Homo sapiens CNTNAP2 – Contactin-associated protein-like 2 [Q9UHC6]

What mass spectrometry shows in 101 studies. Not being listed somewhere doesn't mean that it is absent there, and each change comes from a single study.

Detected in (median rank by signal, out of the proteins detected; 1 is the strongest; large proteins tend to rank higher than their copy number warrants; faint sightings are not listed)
- premotor cortex; #300 of 3700 (1 study)
- CA1 region of hippocampus; #440 of 5300 (1 study)
- entorhinal cortex; #460 of 4800 (1 study)
- perirhinal cortex; #470 of 4900 (1 study)
- substantia nigra; #680 of 4800 (3 studies, 600 to 1300)
- cerebral cortex; #880 of 5500 (5 studies, 500 to 930)
- temporal cortex; #850 of 4800 (2 studies, 760 to 940)
- frontal cortex; #740 of 3700 (5 studies, 520 to 910)
- vitreous humor; #320 of 640 (1 study)
- parietal cortex; #780 of 3700 (1 study)
- prostate; #660 of 2500 (1 study)
- cerebrospinal fluid; #390 of 870 (19 studies, middle half 320 to 470)
- occipital cortex; #820 of 3800 (1 study)
- hippocampus; #1000 of 4100 (4 studies, 510 to 1200)
- prefrontal cortex; #660 of 1600 (3 studies, 440 to 1000)
- motor cortex; #920 of 3000 (1 study)
- dorsolateral prefrontal cortex; #900 of 2800 (1 study)
- temporal lobe; #1000 of 3800 (1 study)
- aqueous humor; #710 of 1500 (2 studies, 650 to 770)
- induced neurons; #1600 of 6700 (4 studies, 930 to 4900)
- brain; #1400 of 4500 (4 studies, 1000 to 3200)
- brainstem; #1300 of 4000 (1 study)
- cerebellum; #1300 of 3700 (5 studies, 960 to 1400)
- iPSC-derived neural cells; #1900 of 8300 (1 study)
- hippocampal graft (Homo sapiens with Mus musculus); #2000 of 7600 (1 study)
- white matter; #1400 of 3600 (3 studies, 520 to 1800)
- subcutaneous adipose tissue; #1600 of 3900 (1 study)
- cortical organoids; #2000 of 5400 (2 studies, 1900 to 2100)
- iPSC-derived neurons; #2500 of 7500 (4 studies, 2200 to 4100)
- iPSC-derived cortical neurons; #2100 of 5500 (2 studies, 630 to 3700)
- meninges; #1500 of 2800 (2 studies, 1100 to 2000)
- sensorimotor cortex; #1700 of 3200 (1 study)
- olfactory bulb; #1800 of 3000 (2 studies, 1700 to 1900)
- middle temporal gyrus; #1900 of 3200 (1 study)
- iPSC-derived dopaminergic neurons; #3200 of 8800 (1 study)
- high-grade glioma; #2400 of 4600 (1 study)
- medulla oblongata; #1900 of 2900 (1 study)
- dentate gyrus; #2500 of 4900 (1 study)
- midbrain organoids; #2900 of 6300 (1 study)
- pluripotent stem cell-derived neurons; #2600 of 4100 (1 study)
- iPSC-derived neuronal cells; #3600 of 7600 (1 study)
- medulloblastoma; #5200 of 8200 (1 study)
- medulloblastoma tumor; #5300 of 8300 (1 study)
- COR-L24 cells; #5600 of 8500 (1 study)

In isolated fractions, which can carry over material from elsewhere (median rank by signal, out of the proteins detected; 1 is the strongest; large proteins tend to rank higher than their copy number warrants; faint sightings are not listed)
- angular gyrus, sarkosyl-insoluble fraction; #200 of 7500 (1 study)
- angular gyrus, Sarkosyl-soluble fraction; #230 of 4000 (1 study)
- middle frontal gyrus, membranes; #170 of 1700 (1 study)
- cerebral organoids, extracellular vesicles; #170 of 1300 (1 study)
- cerebral cortex, synaptoneurosomes; #380 of 5400 (1 study)
- cerebrospinal fluid, depleted of abundant proteins; #220 of 1400 (2 studies, 190 to 250)
- hippocampus, lysis buffer extract; #380 of 4300 (1 study)
- cerebrospinal fluid, bead-enriched fraction; #310 of 1500 (1 study)
- white matter, extracellular vesicles; #500 of 3500 (1 study)
- cerebrospinal fluid, extracellular vesicles; #330 of 1300 (1 study)
- brain white matter, myelin; #720 of 4600 (1 study)
- hippocampus, RIPA buffer extract; #830 of 4200 (1 study)
- retina, lysis buffer extract; #1100 of 4400 (1 study)
- spinal cord, synaptoneurosomes; #1300 of 5500 (1 study)
- neuroblastoma xenograft, plasma membrane; #1200 of 4300 (1 study)
- retina, RIPA buffer extract; #1200 of 4600 (1 study)

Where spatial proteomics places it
- plasma membrane; Flp-In 293 cells, HEK293 cells, iNeurons

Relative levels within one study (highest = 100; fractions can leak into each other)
- pleura cancer cell lines 100, thyroid cancer cells 60, bone cancer cell lines 17
- COG-LL-402h cells 100, COG-LL-319h cells 71, Kasumi-2 cells 41, MHH-CALL-3 cells 30, down to P30-OHKUBO cells 10

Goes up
- day 43 vs day 0 of differentiation — human cerebral organoids derived from stem cells — 1.7× (n=4)
- day 70 vs day 0 of differentiation — human cerebral organoids derived from stem cells — 1.9× (n=4)
- day 120 vs day 0 of differentiation — human cerebral organoids derived from stem cells — 2.1× (n=4)
- cortical organoids (IDMA medium) vs undifferentiated iPSCs — 10-week cortical organoids differentiated from human induced pluripotent stem cells vs human induced pluripotent stem cells (UCLiOO017-A-1 line) — quantified only in IDMA organoid (n=3)
- cortical organoids (BrainPhys medium) vs undifferentiated iPSCs — 10-week cortical organoids differentiated from human induced pluripotent stem cells vs human induced pluripotent stem cells (UCLiOO017-A-1 line) — quantified only in BrainPhys organoid (n=3)
- 14 days of differentiation (PBS) vs undifferentiated — human neural stem cells differentiated in culture for 14 days vs human neural stem cells in culture — quantified only in PBS (n=3)
- LYSET knockout vs wild type — lysosomes purified from human HEK293T cells — 2.3× (n=3)
- Ngn2-induced neurons (18 days) vs hiPSCs — human hiPSC-derived Ngn2-induced neurons vs human hiPSCs — 27× (n=2)
- day 6 vs day 0 of neuronal differentiation — H9 human embryonic stem cells differentiating into induced neurons by NGN2 induction — 1.5× (n=2)
- day 8 vs day 0 of neuronal differentiation — H9 human embryonic stem cells differentiating into induced neurons by NGN2 induction — 4.3× (n=2)
- day 10 vs day 0 of neuronal differentiation — H9 human embryonic stem cells differentiating into induced neurons by NGN2 induction — 11× (n=2)
- day 12 vs day 0 of neuronal differentiation — H9 human embryonic stem cells differentiating into induced neurons by NGN2 induction — 14× (n=2)
- ATG12 knockout vs wild type — day-12 induced neurons derived from human H9 embryonic stem cells — 1.5× (n=3)
- day 15 vs day 9 of differentiation — human iPSC-derived NGN2-induced glial-free excitatory neurons (igNeurons) differentiated from iPSCs — 1.9× (n=3)
- day 7 of neuronal induction vs undifferentiated iPSCs — human iPSC-derived cells carrying doxycycline-inducible NGN2, cultured feeder-free — 1.6× (n=3)
- day 14 of neuronal induction vs undifferentiated iPSCs — human iPSC-derived cells carrying doxycycline-inducible NGN2, cultured feeder-free — 1.7× (n=3)
- day 14 of neuronal differentiation vs undifferentiated iPSCs — human KOLF2.1J iPSCs differentiated into neurons in culture — 1.8× (n=5)
- day 21 of neuronal differentiation vs undifferentiated iPSCs — human KOLF2.1J iPSCs differentiated into neurons in culture — 2.3× (n=5)
- day 28 of neuronal differentiation vs undifferentiated iPSCs — human KOLF2.1J iPSCs differentiated into neurons in culture — 2× (n=5)
- long-term estrogen-deprived (LTED) vs parental, both serum-starved and unstimulated — human MCF7 breast cancer cells — quantified only in LTED 0 min (n=3)

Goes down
- day 1 vs day 0 of neuronal differentiation — H9 human embryonic stem cells differentiating into induced neurons by NGN2 induction — 1.9× (n=2)
- day 2 vs day 0 of neuronal differentiation — H9 human embryonic stem cells differentiating into induced neurons by NGN2 induction — 2.4× (n=2)
- day 4 vs day 0 of neuronal differentiation — H9 human embryonic stem cells differentiating into induced neurons by NGN2 induction — 2.9× (n=2)
- iPSC 201B7 vs parental dermal fibroblasts — human induced pluripotent stem cells 201B7 vs human dermal fibroblasts HDF1388 in culture — quantified only in Fibroblasts (n=3)
- day 60 vs day 5 of maturation, cTnC D65A mutant — human iPSC-derived cardiomyocytes — quantified only in D65A day 5 (n=3)
- day 3 of neuronal differentiation vs undifferentiated iPSCs — human KOLF2.1J iPSCs differentiated into neurons in culture — 1.6× (n=5)
- H1N1 (MOI 5, 5 days) vs mock infection — human iPSC-derived (KOLF2.1J) neurons differentiated for 21 days — 1.5× (n=3)
- HSV-1 (MOI 0.1, 5 days) vs mock infection — human iPSC-derived (KOLF2.1J) neurons differentiated for 21 days — 2.8× (n=3)
- HSV-1 (MOI 1, 5 days) vs mock infection — human iPSC-derived (KOLF2.1J) neurons differentiated for 21 days — 3.5× (n=3)
- HSV-1 (MOI 5, 5 days) vs mock infection — human iPSC-derived (KOLF2.1J) neurons differentiated for 21 days — 2.9× (n=3)
- fragile X syndrome vs control — neurons differentiated from human pluripotent stem cells — 2.5× (n=4)
- temozolomide for 6 days vs untreated — human U251 glioblastoma cells under continuous temozolomide treatment — 2.2× (n=5)
- temozolomide for 10 days vs untreated — human U251 glioblastoma cells under continuous temozolomide treatment — 2.4× (n=5)

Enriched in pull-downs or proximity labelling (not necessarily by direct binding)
- biotinylated glycoproteins vs non-biotinylated background, TECPR2 mutant cells — cell surface of human 293T cells — quantified only in MUT surface (n=4)

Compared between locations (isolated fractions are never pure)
- isolated cerebral vessels vs bulk cortical tissue — cortical brain tissue of healthy adult humans — 8.5× lower (n=4)